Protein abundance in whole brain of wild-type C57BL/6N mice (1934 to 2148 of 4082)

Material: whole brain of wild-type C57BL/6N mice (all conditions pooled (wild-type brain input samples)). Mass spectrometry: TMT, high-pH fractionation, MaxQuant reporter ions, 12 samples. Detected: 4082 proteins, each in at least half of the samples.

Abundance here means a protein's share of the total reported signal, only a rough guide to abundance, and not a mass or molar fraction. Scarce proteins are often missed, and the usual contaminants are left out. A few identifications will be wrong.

gene,protein name,abundance (ppm)
Ablim2,Actin-binding LIM protein 2,79
Nploc4,Nuclear protein localization protein 4 homolog,79
Adsl,Adenylosuccinate lyase,78
Coa7,Cytochrome c oxidase assembly factor 7,78
Nudcd1,NudC domain-containing protein 1,78
Bclaf1,Bcl-2-associated transcription factor 1,78
Srpk2,SRSF protein kinase 2,78
Rab5a,Ras-related protein Rab-5A,78
Timm8a1,Mitochondrial import inner membrane translocase subunit Tim8 A,78
Clvs1,Clavesin-1,77
Slc27a1,Long-chain fatty acid transport protein 1,77
Hexa,Beta-hexosaminidase subunit alpha,77
Pdcd6,Programmed cell death protein 6,77
Tmx3,Protein disulfide-isomerase TMX3,77
Glrx5,"Glutaredoxin-related protein 5, mitochondrial",77
Gtpbp1,GTP-binding protein 1,76
Gfra2,GDNF family receptor alpha-2,76
Map1lc3a,Microtubule-associated protein 1 light chain 3 alpha,76
Sh3gl3,Endophilin-A3,76
Stxbp3,Syntaxin-binding protein 3,76
Tceal5,Transcription elongation factor A protein-like 5,76
Ralb,Ras-related protein Ral-B,76
Nucb1,Nucleobindin-1,76
Jak1,Tyrosine-protein kinase JAK1,76
Dnajc3,DnaJ homolog subfamily C member 3,76
Wasf1,Actin-binding protein WASF1,76
Mcee,"Methylmalonyl-CoA epimerase, mitochondrial",75
Gabra1/Gabra3/Gabra2,Gamma-aminobutyric acid receptor subunit alpha-1,75
Lman1,Protein ERGIC-53,75
Gipc1,PDZ domain-containing protein GIPC1,75
Tra2a,Transformer-2 protein homolog alpha,75
Sec24b,"SEC24 homolog B, COPII coat complex component",75
Mrps26,Small ribosomal subunit protein mS26,75
Ythdf3,YTH domain-containing family protein 3,75
Prrc2c,Protein PRRC2C,75
Camk2g,calcium/calmodulin-dependent protein kinase,75
Sts,Steryl-sulfatase,75
Traf3,TNF receptor-associated factor 3,74
Jcad,Junctional cadherin 5-associated protein,74
Atl2,Atlastin-2,74
Eri3,ERI1 exoribonuclease 3,74
Sec13,Protein SEC13 homolog,74
Ppp1r1b,Protein phosphatase 1 regulatory subunit 1B,74
H1-0,Histone H1.0,74
Gps1,COP9 signalosome complex subunit 1,74
Vps26a,Vacuolar protein sorting-associated protein 26A,73
Psmd8,26S proteasome non-ATPase regulatory subunit 8,73
Map7d1,MAP7 domain-containing protein 1,73
Atg3,Ubiquitin-like-conjugating enzyme ATG3,73
Trio,Triple functional domain protein,73
M6pr,Cation-dependent mannose-6-phosphate receptor,73
Tpr,Nucleoprotein TPR,73
Grin1,"Glutamate receptor ionotropic, NMDA 1",73
Snap29,Synaptosomal-associated protein 29,73
Pgpep1,Pyroglutamyl-peptidase 1,73
Timm50,Mitochondrial import inner membrane translocase subunit TIM50,73
Wdr37,WD repeat-containing protein 37,73
Smap1,Stromal membrane-associated protein 1,73
Ttc39c,Tetratricopeptide repeat protein 39C,73
Nme3,Nucleoside diphosphate kinase 3,72
Mtx1,Metaxin-1,72
Srsf4,Serine/arginine-rich splicing factor 4,72
Cdc42ep4,Cdc42 effector protein 4,72
Map7d2,MAP7 domain-containing protein 2,72
Sec61b,Protein transport protein Sec61 subunit beta,72
Rab32,Ras-related protein Rab-32,72
Comt,Catechol O-methyltransferase,72
Scpep1,Retinoid-inducible serine carboxypeptidase,72
Smad2/Smad3,Mothers against decapentaplegic homolog 2,71
Actn2,Alpha-actinin-2,71
Ppm1f,Protein phosphatase 1F,71
Ppp1r9a,Neurabin-1,71
Rdh14,Retinol dehydrogenase 14,71
Fam162a,Protein FAM162A,71
Hgs,Hepatocyte growth factor-regulated tyrosine kinase substrate,71
Acot2,"Acyl-coenzyme A thioesterase 2, mitochondrial",71
Cnpy2,Protein canopy homolog 2,71
Swap70,Switch-associated protein 70,71
Dnajc8,DnaJ homolog subfamily C member 8,71
Lrrc8c,Volume-regulated anion channel subunit LRRC8C,71
Mmaa,"Methylmalonic aciduria type A homolog, mitochondrial",71
Dnajb4,DnaJ homolog subfamily B member 4,71
U2af2,Splicing factor U2AF 65 kDa subunit,71
Cd59a,CD59A glycoprotein,71
Gbe1,"1,4-alpha-glucan-branching enzyme",71
Islr,Immunoglobulin superfamily containing leucine-rich repeat protein,71
Tmx4,Thioredoxin-related transmembrane protein 4,71
Emc2,ER membrane protein complex subunit 2,71
Tomm34,Mitochondrial import receptor subunit TOM34,71
Snrnp40,U5 small nuclear ribonucleoprotein 40 kDa protein,70
Acsf3,"Malonate--CoA ligase ACSF3, mitochondrial",70
Rplp1,Large ribosomal subunit protein P1,70
Hnrnpll,Heterogeneous nuclear ribonucleoprotein L-like,70
Wipi2,WD repeat domain phosphoinositide-interacting protein 2,70
Efnb2,Ephrin-B2,70
Washc2,WASH complex subunit 2,70
Poglut1,Protein O-glucosyltransferase 1,70
Wdr77,Methylosome protein WDR77,70
Ndufb6,NADH dehydrogenase [ubiquinone] 1 beta subcomplex subunit 6,70
Stk39,STE20/SPS1-related proline-alanine-rich protein kinase,70
Chchd2,Coiled-coil-helix-coiled-coil-helix domain-containing protein 2,70
Tuba8,Tubulin alpha-8 chain,70
Gmds,"GDP-mannose 4,6 dehydratase",70
Tpbg,Trophoblast glycoprotein,69
Igsf21,Immunoglobulin superfamily member 21,69
Phyhipl,Phytanoyl-CoA hydroxylase-interacting protein-like,69
Rapgef2,Rap guanine nucleotide exchange factor 2,69
Sh3bgrl3,SH3 domain-binding glutamic acid-rich-like protein 3,69
Atp8a1,Phospholipid-transporting ATPase IA,69
Exog,"Nuclease EXOG, mitochondrial",69
Kcnab2,Voltage-gated potassium channel subunit beta-2,69
Exoc3,Exocyst complex component 3,69
Sec11a,Signal peptidase complex catalytic subunit SEC11A,69
Nova2,RNA-binding protein Nova-2,69
Lrrfip2,Leucine-rich repeat flightless-interacting protein 2,69
Ykt6,Synaptobrevin homolog YKT6,68
Creb1/Atf1,Cyclic AMP-responsive element-binding protein 1,68
Sdsl,Serine dehydratase-like,68
Ap2s1,AP-2 complex subunit sigma,68
Prxl2b,Prostamide/prostaglandin F synthase,68
Eif3m,Eukaryotic translation initiation factor 3 subunit M,68
Tex264,Testis-expressed protein 264 homolog,68
Syne1,Nesprin-1,68
Nhlrc2,NHL repeat-containing protein 2,68
Arf6,ADP-ribosylation factor 6,68
Gdap1,Ganglioside-induced differentiation-associated protein 1,68
Snf8,Vacuolar-sorting protein SNF8,68
D430041D05Rik,RIKEN cDNA D430041D05 gene,68
Supt16h,FACT complex subunit SPT16,68
Slc16a1,Monocarboxylate transporter 1,68
Pts,6-pyruvoyl tetrahydrobiopterin synthase,68
Rab10,Ras-related protein Rab-10,68
Ssr4,Translocon-associated protein subunit delta,67
Prpsap1,Phosphoribosyl pyrophosphate synthase-associated protein 1,67
Bles03,UPF0696 protein C11orf68 homolog,67
Gbp2,Guanylate-binding protein 2,67
Ly6h,Lymphocyte antigen 6H,67
Gatad2b,Transcriptional repressor p66-beta,67
Sntb2,Beta-2-syntrophin,67
Tom1,Target of Myb1 membrane trafficking protein,67
Sec23a,Protein transport protein Sec23A,67
Serpina1b,Alpha-1-antitrypsin 1-2,67
Ppfibp1,Liprin-beta-1,67
Nop56,Nucleolar protein 56,67
Selenbp2/Selenbp1,Selenium-binding protein 2,67
Myg1,MYG1 exonuclease,67
Tma7,Translation machinery-associated protein 7,66
Kank2,KN motif and ankyrin repeat domain-containing protein 2,66
Scaf8,SR-related and CTD-associated factor 8,66
Dnpep,Aspartyl aminopeptidase,66
Lmcd1,LIM and cysteine-rich domains protein 1,66
Hint3,Adenosine 5'-monophosphoramidase HINT3,66
Slc25a25,Mitochondrial adenyl nucleotide antiporter SLC25A25,66
Mras,Ras-related protein M-Ras,66
Gorasp2,Golgi reassembly-stacking protein 2,66
Aplp1,Amyloid beta precursor like protein 1,66
Ago2,Protein argonaute-2,66
Chmp2a,Charged multivesicular body protein 2a,66
Map2k4,Dual specificity mitogen-activated protein kinase kinase 4,65
Rbp1,Retinol-binding protein 1,65
Cplx3,Complexin-3,65
Hsbp1,Heat shock factor-binding protein 1,65
Luc7l2,Putative RNA-binding protein Luc7-like 2,65
Aldh18a1,Delta-1-pyrroline-5-carboxylate synthase,65
Mrps5,Small ribosomal subunit protein uS5m,65
Klc2,Kinesin light chain 2,65
Dpm1,Dolichol-phosphate mannosyltransferase subunit 1,65
Ubfd1,Ubiquitin domain-containing protein UBFD1,65
Acaca,Acetyl-CoA carboxylase 1,65
Naaa,N-acylethanolamine-hydrolyzing acid amidase,65
Rps20,Small ribosomal subunit protein uS10,65
Tkfc,Triokinase/FMN cyclase,65
Kpna3,Importin subunit alpha-4,64
Aspa,Aspartoacylase,64
Rab11fip5,Rab11 family-interacting protein 5,64
Necab2,N-terminal EF-hand calcium-binding protein 2,64
Cd99l2,CD99 antigen-like protein 2,64
Lgmn,Legumain,64
Osbp,Oxysterol-binding protein 1,64
Ppp1r2,Protein phosphatase inhibitor 2,64
Hdgfl3,Hepatoma-derived growth factor-related protein 3,64
Psmf1,Proteasome inhibitor PI31 subunit,64
Serpinb9,Leukocyte elastase inhibitor,64
Septin6,Septin-6,64
Eif4g3,Eukaryotic translation initiation factor 4 gamma 3,64
Pf4,Platelet factor 4,64
Rab23,Ras-related protein Rab-23,64
Rbfox2/Rbfox1,RNA binding protein fox-1 homolog 2,64
Coro1b,Coronin-1B,63
Serpina3k,Serine protease inhibitor A3K,63
C1qb,Complement C1q subcomponent subunit B,63
Sco1,"Protein SCO1 homolog, mitochondrial",63
Cacna2d2,Voltage-dependent calcium channel subunit alpha-2/delta-2,63
Wasl,Actin nucleation-promoting factor WASL,63
P4ha1,Prolyl 4-hydroxylase subunit alpha-1,63
Dnajc11,DnaJ homolog subfamily C member 11,63
Phka1,"Phosphorylase b kinase regulatory subunit alpha, skeletal muscle isoform",63
Nos1,Nitric oxide synthase 1,63
Myl12b,Myosin regulatory light chain 12B,63
Bag5,BAG family molecular chaperone regulator 5,63
Stt3b,Dolichyl-diphosphooligosaccharide--protein glycosyltransferase subunit STT3B,63
Nup37,Nucleoporin Nup37,63
Atp5if1,"ATPase inhibitor, mitochondrial",63
Dctn4,Dynactin subunit 4,62
Creld2,Protein disulfide isomerase Creld2,62
Alyref/Alyref2,THO complex subunit 4,62
Dazap1,DAZ-associated protein 1,62
Sos1,Son of sevenless homolog 1,62
Ecpas,Proteasome adapter and scaffold protein ECM29,62
Gtf2i,General transcription factor II-I,62
Apex1,DNA repair nuclease/redox regulator APEX1,62
Aacs,Acetoacetyl-CoA synthetase,62
Bag6,Large proline-rich protein BAG6,62
Cirbp,Cold-inducible RNA-binding protein,62
Ostf1,Osteoclast-stimulating factor 1,62